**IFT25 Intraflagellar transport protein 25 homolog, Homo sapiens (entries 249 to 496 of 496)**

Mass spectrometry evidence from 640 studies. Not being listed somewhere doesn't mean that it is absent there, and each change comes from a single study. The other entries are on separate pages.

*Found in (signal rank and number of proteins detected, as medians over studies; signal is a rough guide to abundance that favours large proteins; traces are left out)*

LS174T cells [rank 3300 of 6000 (1 study)]
mature monocyte-derived dendritic cells (Homo sapiens with human herpesvirus 2) [rank 2600 of 3800 (1 study)]
A549-ACE2 cells [rank 3200 of 5700 (3 studies, 2300 to 3300)]
breast tumor [rank 2700 of 4100 (1 study)]
DKFZ-BT40 cells [rank 3200 of 5600 (1 study)]
HBEC3-KT cells [rank 2900 of 4600 (1 study)]
SD-1 cells [rank 3200 of 5700 (1 study)]
peripheral blood leukemia cells [rank 3200 of 5600 (1 study)]
ES-2 cells [rank 3000 of 4800 (1 study)]
iPSC-derived dopaminergic neurons [rank 4000 of 8800 (1 study)]
LS1034 cells [rank 3900 of 7900 (1 study)]
KGN cells [rank 2900 of 4600 (2 studies, 2500 to 3400)]
stem cell-derived cardiomyocyte aggregates [rank 2700 of 4000 (1 study)]
monocyte-derived mature dendritic cells [rank 2700 of 3900 (1 study)]
BLM cells [rank 3800 of 7700 (1 study)]
neutrophils [rank 3100 of 5000 (1 study)]
liver [rank 3100 of 5100 (8 studies, middle half 2800 to 3500)]
CD34+ bone marrow cells [rank 2800 of 4100 (1 study)]
H4 cells [rank 3100 of 5100 (1 study)]
KYSE-270 cells [rank 4000 of 8300 (1 study)]
Caco-2 cells [rank 3400 of 5900 (2 studies, 2700 to 4100)]
EBC-1 cells [rank 3700 of 7100 (1 study)]
SU.86.86 cells [rank 3900 of 7900 (1 study)]
A673 cells [rank 3400 of 5900 (2 studies, 2700 to 4100)]
BJ-5ta cells [rank 3600 of 6400 (1 study)]
OCI-AML3 cells [rank 2900 of 4300 (3 studies, 1700 to 3900)]
prostate cancer organoids [rank 3800 of 7100 (1 study)]
choroid plexus organoids [rank 3500 of 6300 (1 study)]
hESC-derived organoids [rank 3800 of 7200 (1 study)]
SK-N-BE(2) cells (Homo sapiens with Human alphaherpesvirus 3) [rank 3300 of 5600 (1 study)]
colon [rank 3000 of 4400 (1 study)]
KG-1a cells [rank 3500 of 6000 (1 study)]
granulosa cells [rank 3400 of 5700 (1 study)]
embryoid bodies [rank 3100 of 4700 (1 study)]
iPSC-derived cardiac cells [rank 3700 of 6800 (1 study)]
NT2-D1 cells [rank 3100 of 4800 (1 study)]
NCI-H2030 cells [rank 3600 of 6500 (2 studies, 3400 to 3800)]
kidney [rank 3400 of 5400 (2 studies, 2900 to 3800)]
Caco-2 cells (Homo sapiens with Severe acute respiratory syndrome coronavirus 2) [rank 3300 of 5200 (3 studies, 2700 to 4400)]
colorectal cancer organoids [rank 3600 of 6200 (1 study)]
cultured breast cell line [rank 3800 of 6900 (1 study)]
LP-1 cells [rank 4100 of 8100 (1 study)]
22Rv1 cells [rank 3600 of 6300 (4 studies, 3500 to 4200)]
monocyte-derived macrophages [rank 3500 of 5800 (5 studies, 1300 to 3800)]
organotypic epidermis [rank 3800 of 6700 (1 study)]
HepAD38 cells [rank 3100 of 4400 (1 study)]
KG-1 cells [rank 3600 of 6000 (1 study)]
DKFZ-BT66 cells [rank 3500 of 5700 (1 study)]
AMO-1 cells [rank 3400 of 5300 (1 study)]
HAP1 cells [rank 3900 of 7100 (8 studies, middle half 2700 to 4200)]
SK-N-BE(2) cells [rank 3500 of 5600 (1 study)]
NCI-H1975 cells [rank 4100 of 7900 (1 study)]
HFF-1 cells [rank 3400 of 5400 (3 studies, 1800 to 3800)]
fibroblasts (Homo sapiens with human cytomegalovirus) [rank 3800 of 6600 (1 study)]
SW1463 cells [rank 4300 of 8600 (1 study)]
naive T cells [rank 3400 of 5400 (1 study)]
VCaP cells [rank 3700 of 6300 (2 studies, 3300 to 4100)]
OPM-2 cells [rank 4200 of 8100 (1 study)]
Calu-3 cells (Homo sapiens with Severe acute respiratory syndrome coronavirus 2) [rank 4100 of 7400 (4 studies, 2100 to 5200)]
Huh7 cells (Homo sapiens with Severe acute respiratory syndrome coronavirus 2) [rank 4100 of 7600 (1 study)]
skin organoid epidermis [rank 4000 of 7100 (1 study)]
left ventricle [rank 3900 of 6700 (2 studies, 3500 to 4200)]
melanoma cells [rank 4100 of 7400 (1 study)]
differentiated neural progenitor cells [rank 3700 of 5900 (1 study)]
lentoid bodies [rank 4500 of 8700 (1 study)]
RKO cells [rank 4100 of 7100 (4 studies, 430 to 4400)]
HFF-1 cells (Homo sapiens with Human betaherpesvirus 5) [rank 3500 of 5100 (1 study)]
myocardium [rank 3800 of 6000 (1 study)]
ARPE-19 cells [rank 4000 of 6600 (2 studies, 2800 to 5100)]
SKM-1 cells [rank 3800 of 6000 (1 study)]
A549 cells (Homo sapiens with Human adenovirus C serotype 5) [rank 3700 of 5600 (1 study)]
MAST109 cells [rank 4600 of 8700 (1 study)]
iPSC-derived myoblasts [rank 3700 of 5700 (1 study)]
HT-29 cells [rank 4700 of 9100 (3 studies, 3400 to 4800)]
liver sinusoidal endothelial cells [rank 4100 of 6800 (1 study)]
lung [rank 4900 of 9800 (2 studies, 4800 to 5000)]
exocrine pancreas [rank 3800 of 5800 (2 studies, 3100 to 4400)]
metastatic pancreatic ductal adenocarcinoma tumor [rank 4100 of 7000 (1 study)]
JeKo-1 cells [rank 3700 of 5500 (1 study)]
head and neck squamous cell carcinoma tumor [rank 4800 of 9200 (1 study)]
1321N1 cells [rank 5200 of 11000 (1 study)]
Calu-3 cells [rank 4300 of 7400 (2 studies, 3600 to 5100)]
Huh7 cells (Homo sapiens with SARS coronavirus) [rank 4100 of 6500 (1 study)]
SK-MEL-2 cells [rank 4600 of 8000 (1 study)]
SIG-M5 cells [rank 3900 of 5800 (1 study)]
PLB-985 cells [rank 3900 of 5900 (1 study)]
LGG275 astrocytoma cells [rank 3700 of 5300 (1 study)]
breast [rank 4400 of 7300 (1 study)]
THP-1 macrophages (Homo sapiens with Vaccinia virus) [rank 4300 of 7200 (1 study)]
EOL-1 cells [rank 3900 of 5900 (1 study)]
cultured adipocytes [rank 4000 of 6000 (1 study)]
OCI-AML2 cells [rank 4000 of 6100 (1 study)]
cancer cell lines [rank 4200 of 6600 (1 study)]
testis [rank 4000 of 5700 (1 study)]
Mast97 cells [rank 4900 of 8700 (1 study)]
SK-MEL-28 cells [rank 5500 of 11000 (1 study)]
LPS141 cells [rank 4300 of 6600 (1 study)]
ML-2 cells [rank 4000 of 5800 (1 study)]
iPSC-derived midbrain progenitor cells [rank 4400 of 6700 (1 study)]
iPSC-derived neuronal cells [rank 4700 of 7600 (1 study)]
synovial fibroblasts [rank 4100 of 6000 (1 study)]
Kasumi-1 cells [rank 4100 of 5900 (1 study)]
T-ALL cells [rank 4700 of 7500 (1 study)]
Mono-Mac-6 cells [rank 4200 of 6000 (1 study)]
pancreatic islets [rank 4500 of 6900 (1 study)]
OV231 cells [rank 4600 of 7200 (1 study)]
GP2d cells [rank 4300 of 6200 (1 study)]
colon goblet cells [rank 4500 of 6800 (1 study)]
LS180 cells [rank 5700 of 11000 (1 study)]
pancreatic tumor [rank 4800 of 7600 (1 study)]
iPSC-derived macrophages [rank 4700 of 7200 (2 studies, 3600 to 5800)]
giant cell tumor of bone cells [rank 4700 of 7000 (1 study)]
A-498 cells [rank 4800 of 7400 (1 study)]
iPSC-derived microglia [rank 4500 of 6500 (1 study)]
SNU-C5 cells (Homo sapiens with Escherichia coli) [rank 5400 of 9100 (1 study)]
SNU-C5 cells [rank 5000 of 8000 (1 study)]
BT-549 cells [rank 4800 of 7200 (2 studies, 4700 to 4900)]
KBM-7 cells [rank 4900 of 7500 (1 study)]
1BR3-hTERT cells [rank 4900 of 7400 (1 study)]
TEX cells [rank 4700 of 6800 (1 study)]
endothelial colony forming cells [rank 5300 of 8300 (1 study)]
TT cells [rank 5200 of 8100 (1 study)]
OCI-Ly1 cells [rank 5200 of 7900 (1 study)]
cardiac endothelial cells [rank 5400 of 8400 (1 study)]
articular chondrocytes [rank 5100 of 7200 (1 study)]
gastric cancer cell lines [rank 5100 of 7500 (1 study)]
trophectoderm-like cells [rank 5600 of 8600 (1 study)]
brain endothelial cells [rank 5600 of 8500 (1 study)]
liver endothelial cells [rank 5600 of 8400 (1 study)]
aortic endothelial cells [rank 5700 of 8600 (1 study)]
MEL202 R625G-DEG cells [rank 5500 of 7900 (1 study)]
lung endothelial cells [rank 5900 of 8500 (1 study)]
kidney endothelial cells [rank 5900 of 8500 (1 study)]
foreskin fibroblasts [rank 6200 of 9000 (1 study)]

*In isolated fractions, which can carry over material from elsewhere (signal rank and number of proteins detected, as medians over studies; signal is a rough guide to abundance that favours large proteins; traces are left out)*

THP-1 cells, culture medium [rank 180 of 2000 (1 study)]
SW480 cells, culture medium [rank 370 of 5100 (1 study)]
MDA-MB-231 cells, cytosol [rank 630 of 4200 (1 study)]
fibroblasts, culture medium [rank 460 of 1700 (1 study)]
LS1034 cells, culture medium [rank 860 of 5700 (1 study)]
NGP cells, plasma membrane [rank 960 of 5500 (1 study)]
HEK293F cells, cytosol [rank 720 of 2900 (1 study)]
HEK293F cells, cytoplasm [rank 1200 of 5700 (1 study)]
pancreatic ductal adenocarcinoma cells, secretome [rank 910 of 3100 (1 study)]
BEAS-2B cells, cytoplasm [rank 1100 of 3800 (1 study)]
IMR-90 cells, soluble fraction [rank 2000 of 7100 (1 study)]

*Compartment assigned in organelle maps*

cytosol (UniProt gives cell projection and cilium) [U2OS cells, Flp-In 293 cells, HEK293 cells, iNeurons]

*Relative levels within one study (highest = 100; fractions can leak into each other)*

haematopoietic and lymphoid cancer cell lines 100, soft tissue cancer cell lines 90, bone cancer cell lines 75, thyroid cancer cells 72, down to stomach cancer cell lines 33
HEL92.1.7 cells 100, THP-1 cells 97, UT-7 cells 76, RS4;11 cells 75, down to OCI-AML5 cells 26
COR-L24 cells 100, KYSE-270 cells 36, SU.86.86 cells 33, TT cells 16
PLC/PRF/5 cells 100, HuH-6 cells 50, HLF cells 29, SNU-182 cells 25, down to Hep3B cells 3
K562 cells 100, A431 cells 89, LPS141 cells 71, SK-MEL-147 cells 65, down to SK-MEL-2 cells 42
PANC-1 cells 100, Panc 10.05 cells 99, AsPC-1 cells 95, SW1990 cells 94, down to MIA PaCa-2 cells 54
U2OS cells 100, K562 cells 82, HEK293 cells 53, LNCaP cells 42, down to HepG2 cells 8
PLC/PRF/5 cells 100, Huh-6 cells 50, HLF cells 28, SNU-182 cells 25, down to PH5CH-LTm cells 3
CaOV3 cells 100, KURAMOCHI cells 90, SK-OV-3 cells 86, JHOC-5 cells 81, down to NIH:OVCAR-3 cells 35
bone marrow reticulocytes 100, reticulocytes 48
fractions of neural stem cells: cytosol 100, whole 84, nucleus 30

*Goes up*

human A375 melanoma cells; gemcitabine (20 nM, 24 h) vs untreated: 1.9-fold (n=3)
human Calu-3 cells; SARS-CoV-2 infection (24 h) vs mock: 1.5-fold (n=3)
cultured human cells; covalent PIN1 inhibitor CL41 vs DMSO: 1.5-fold (n=2)
cultured human cells; covalent PIN1 inhibitor CL71 vs DMSO: 1.4-fold (n=2)
patient-derived GNS166 glioma stem cells cultured as adherent neural stem cell cultures; 5 µM FRB44 vs untreated: 2.1-fold (n=4)
patient-derived GNS166 glioma stem cells cultured as adherent neural stem cell cultures; 5 µM FRB56 vs untreated: 1.9-fold (n=4)
human HCT116 colorectal cancer cells; CSC-enriched spheroids in serum-free 3D culture vs adherent parental cells in serum-containing medium: 2.5-fold (n=3)
crude chromatin fraction of human HEK293 cells; heat shock vs control: 6.4-fold (n=3)
crude chromatin fraction of human HEK293 cells; heat shock followed by recovery vs control: 5.4-fold (n=3)
human HEK293T cells; cysteine-free medium vs complete medium (24 h): 1.8-fold (n=4)
human HEK293T cells; MG132 vs DMSO in cysteine-free medium: 2-fold (n=4)
CD34-positive hematopoietic stem cells from mobilized peripheral blood of healthy donors, expanded in vitro; 14 days on 2D polystyrene vs day 0: 1.6-fold (n=4)
human HL-60 acute myeloid leukemia cells; venetoclax-azacitidine resistant subline vs parental: 2-fold (n=4)
human Huh7.5 hepatoma cells transduced with lentivirus; dengue virus 2 infection vs mock, in empty-vector control cells: 3.4-fold (n=5)
human iPSC-derived NGN2-induced glutamatergic neurons; differentiation time point 10 vs time point 1: 4.8-fold (n=2)
H9 human embryonic stem cells differentiating into induced neurons by NGN2 induction; day 2 vs day 0 of neuronal differentiation: 1.6-fold (n=2)
H9 human embryonic stem cells differentiating into induced neurons by NGN2 induction; day 4 vs day 0 of neuronal differentiation: 1.6-fold (n=2)
H9 human embryonic stem cells differentiating into induced neurons by NGN2 induction; day 6 vs day 0 of neuronal differentiation: 1.7-fold (n=2)
H9 human embryonic stem cells differentiating into induced neurons by NGN2 induction; day 8 vs day 0 of neuronal differentiation: 1.7-fold (n=2); this study has 2 more such comparisons
human KOLF2.1J iPSCs differentiated into neurons in culture; day 28 of neuronal differentiation vs undifferentiated iPSCs: 1.8-fold (n=5)
kidney organoids differentiated from human induced pluripotent stem cells; day 34 vs day 22 of differentiation: 1.5-fold (n=3)
human LNCaP prostate cancer cells vs human RWPE-1 benign prostate epithelial cells; LNCaP prostate cancer cells vs benign RWPE-1 cells, both in MEM: 1.5-fold (n=3)
soluble protein fraction of human lung tissue; idiopathic pulmonary fibrosis vs non-ILD control: 8.6-fold (n=5)
human MCF7 breast cancer cells; long-term estrogen-deprived (LTED) vs parental, both serum-starved and unstimulated: 1.6-fold (n=3)
human MCF7 breast cancer cells; tamoxifen-resistant (TAMR) vs parental, both serum-starved and unstimulated: 3.5-fold (n=3)
human MCF7 breast cancer cells; tamoxifen-resistant (TAMR) cells with 4-hydroxytamoxifen vs parental cells in normal medium: 3.2-fold (n=3)
human MDA-MB-231 breast cancer cells; actinomycin D (18 h) vs untreated: 1.5-fold (n=5)
human NCI-H510 small cell lung cancer cells with doxycycline-inducible ONECUT2; ONECUT2 induction with doxycycline vs uninduced: 3.4-fold (n=4)
human RD embryonal rhabdomyosarcoma cells; STAU1 knockdown vs control: 1.8-fold (n=3)
human induced pluripotent stem cell-derived retinal pigment epithelium monolayers; 48 h after enzymatic dissociation vs undissociated monolayer: 1.3-fold (n=3)
human pluripotent stem cells differentiating into cerebral organoids; 8 days vs 0 min of differentiation: 1.4-fold (n=4)
urine of people in living kidney transplantation; recipients 4 weeks after transplantation vs donors before transplantation: 2.7-fold (n=23)
urine of people in living kidney transplantation; recipients 1 year after transplantation vs donors before transplantation: 5-fold (n=4)

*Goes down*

human A549 cells; NS1 G184R vs NS1 G184 virus (dsRNA-binding mutant, F103/M106 background): 1.6-fold (n=6)
extracellular vesicles isolated from human amniotic fluid; term vs second trimester gestation: 2.2-fold (n=6)
human ASC/TERT1 adipose-derived mesenchymal stem cells carrying an empty vector; osteogenic induction for 14 days vs growth medium (day 0), mock control cells: 1.5-fold (n=3)
human ASC/TERT1 adipose-derived mesenchymal stem cells carrying a control shRNA vector; osteogenic induction for 14 days vs growth medium (day 0), control shRNA cells: 2.3-fold (n=3)
colorectal cancer patient-derived organoid cells expanded in culture; interferon gamma (600 ng/ml, 48 h) vs DMSO vehicle control: 1.5-fold (n=3)
10-week cortical organoids differentiated from human induced pluripotent stem cells vs human induced pluripotent stem cells (UCLiOO017-A-1 line); cortical organoids (IDMA medium) vs undifferentiated iPSCs: 1.8-fold (n=3)
laser-microdissected epithelial cells from human fallopian tube lesions and high-grade serous carcinoma; STIL vs FOXJ1-negative epithelium: 1.9-fold (n=8)
human hTERT RPE-1 retinal pigment epithelial cells; ionizing radiation-induced senescence vs proliferating cells: 1.5-fold (n=4)
human iPSC-derived cardiomyocytes; day 60 vs day 5 of maturation, cTnC D65A mutant: 3.1-fold (n=3)
human NGN3-inducible iPSC-derived neurons (NGN3m line) differentiated in culture; day 5 vs day 0 of doxycycline-induced NGN3 differentiation: 2.2-fold (n=3)
human NGN3-inducible iPSC-derived neurons (NGN3m line) differentiated in culture; day 5 vs day 3 of doxycycline-induced NGN3 differentiation: 2.3-fold (n=3)
human jejunal enteroids derived from adult stem cells; basal-out suspension culture vs Matrigel culture, both in differentiation medium for 6 days: 2.3-fold (n=4)
human jejunal enteroids derived from adult stem cells; apical-out suspension culture vs Matrigel culture, both in differentiation medium for 6 days: 1.9-fold (n=4)
human K562 chronic myeloid leukemia cells and their imatinib-resistant derivative ImR; imatinib-resistant ImR vs parental K562, both drug-free: 1.4-fold (n=4)
immortalized human KM155C25 skeletal muscle satellite cells; differentiation day 3 (72 h) vs proliferating myoblasts (day -1): 1.4-fold (n=3)
immortalized human KM155C25 skeletal muscle satellite cells; differentiation day 4 (96 h) vs proliferating myoblasts (day -1): 1.5-fold (n=3)
human LNCaP prostate cancer cells grown as 3D organoids in matrix; apalutamide-resistant vs parental: 1.5-fold (n=4)
cytosolic fraction of human MB135 myoblasts with inducible PABPN1 Ala16; doxycycline-induced expanded PABPN1 (Ala16) vs vehicle: 1.7-fold (n=3)
human MCF-7 breast cancer cells; 3T3-L1A-derived extracellular vesicles (2 µg/ml, 48 h) vs untreated: 2-fold (n=9)
human MHH-ES-1 Ewing sarcoma cells with doxycycline-inducible EWSR1-FLI1 shRNA; doxycycline-induced EWSR1-FLI1 knockdown vs untreated: 1.6-fold (n=3)
human MIA PaCa-2 pancreatic cancer cells; JPH203 vs untreated: 1.4-fold (n=3)
human primary myoblasts from quadriceps muscle; Zika virus Pf13 (48 h) vs mock-infected: quantified only in Mock 48 h (n=3)
primary human myotubes differentiated in culture from skeletal muscle myoblasts in serum-free medium; day 10 vs day 1 of differentiation, without IGF1: 2.1-fold (n=4)
laser-microdissected cells from formalin-fixed prostate tissue of a patient with signet ring cell carcinoma; signet ring carcinoma cells vs non-cancerous epithelial cells: 2.2-fold (n=3)
human ReNcell neural stem cells differentiated into neurons; day 18 vs day 0 of neuronal induction, 2D culture: 1.4-fold (n=2)
in vitro differentiated human SGBS adipocytes; 10 µM AKR1C1 inhibitor vs DMSO (4 days): 2.1-fold (n=4)
in vitro differentiated human SGBS adipocytes; 10 µM TBBPA vs DMSO (4 days): 1.6-fold (n=4)
in vitro differentiated human SGBS adipocytes; 10 µM TBBPS vs DMSO (4 days): 2.2-fold (n=4)
in vitro differentiated human SGBS adipocytes; 10 µM TCBPA vs DMSO (4 days): 1.8-fold (n=4); this study has 4 more such comparisons
human SH-SY5Y neuroblastoma cells; retinoic acid (7 days) vs vehicle: quantified only in vehicle 7 d (n=3)
human SH-SY5Y neuroblastoma cells; differentiated vs undifferentiated, wild type: 1.5-fold (n=3)
human SK-MEL-2 melanoma cells; CDS2 knockout vs control sgRNA: 1.8-fold (n=4)
human SKOV3-IP1 ovarian cancer cells; 500 nM decitabine vs untreated: 4.3-fold (n=3)
PMA-differentiated human THP-1 macrophages vs human THP-1 cells; PMA-differentiated M0 macrophages vs undifferentiated THP-1 monocytes: 1.7-fold (n=3)
human U-2 OS osteosarcoma cells; CPSF6 knockdown vs non-silencing control, both at 39 °C: 1.9-fold (n=4)
human WERI-RB1 retinoblastoma cells; etoposide-resistant WERI-ETOR vs parental WERI-RB1: 1.9-fold (n=5)

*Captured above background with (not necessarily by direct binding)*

anti-FLAG pull-downs from human HEK293T cells; FLAG-TTC30A pull-down vs untagged Cas9 control pull-down: 43-fold (n=6)
anti-FLAG pull-downs from human HEK293T cells; FLAG-TTC30B pull-down vs untagged Cas9 control pull-down: 12-fold (n=6)
anti-FLAG pull-downs from human HEK293T cells, serum starved for 16 h; FLAG-TTC30A pull-down vs untagged control: 45-fold (n=6)
anti-FLAG pull-downs from human HEK293T cells, serum starved for 16 h; FLAG-TTC30B pull-down vs untagged control: 11-fold (n=6)
Strep/FLAG-tag pull-downs from human HEK293T cells; LCA5 pull-down vs RAF1 control pull-down, in Cas9 control cells: 28-fold (n=4)
Strep/FLAG-tag pull-downs from human HEK293T cells; IFT88 pull-down vs RAF1 control pull-down, in Cas9 control cells: 7.4-fold (n=4); this study has 3 more such comparisons
Strep-Tactin pull-downs from human HEK293T cells transiently transfected with Strep/FLAG-tagged bait; TTC30A wild type pull-down vs RAF1 control pull-down: 9.7-fold (n=6)
Strep-Tactin pull-downs from human HEK293T cells transiently transfected with Strep/FLAG-tagged bait; TTC30B wild type pull-down vs RAF1 control pull-down: 4.3-fold (n=6)
Strep-Tactin pull-downs from human HEK293T cells; TTC30A wild type pull-down vs control-transfected cells: 40-fold (n=6)
Strep-Tactin pull-downs from human HEK293T cells; TTC30B wild type pull-down vs control-transfected cells: 10-fold (n=6)
anti-HA pull-downs from human HEK293T AIFM1 knockout cells; AIFM1-HA pull-down vs mock: quantified only in AIFM1-HA (n=4)
RNA-binding protein pull-downs from human Jurkat T cells co-incubated with EVs from RBE cells; EV RNA-tagged pull-down vs control, 5 h co-incubation: 3.8-fold (n=3)
anti-GFP pull-downs from human U2OS cells; GFP-TPX2 pull-down vs GFP alone: quantified only in GFP-TPX2 (n=3)

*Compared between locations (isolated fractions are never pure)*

Homo sapiens CD4+ T cells; nucleus vs cytosol, resting cells: 6.4-fold lower (n=3)
Homo sapiens CD4+ T cells; membrane/organelle fraction vs cytosol, resting cells: 3.1-fold lower (n=3)
laser-microdissected epithelial cells from human fallopian tube lesions and high-grade serous carcinoma; FOXJ1-positive vs FOXJ1-negative epithelium: 3-fold higher (n=25)
Homo sapiens; HCT116 vs HCT15 cells, both with BSA vehicle: 1.7-fold lower (n=6)
Homo sapiens HEK293F cells; nuclear fraction vs cytoplasmic fraction: 6.6-fold lower (n=4)
Homo sapiens; KURAMOCHI vs NIHOVCAR3 cells: 2.4-fold higher (n=6)
human neural stem cells; nucleus vs whole cell input: 2.5-fold lower (n=4)
human neural stem cells; nucleus vs cytosol: 3.2-fold lower (n=4)
Homo sapiens; whole adipose tissue vs stromal vascular fraction: 1.9-fold higher (n=7)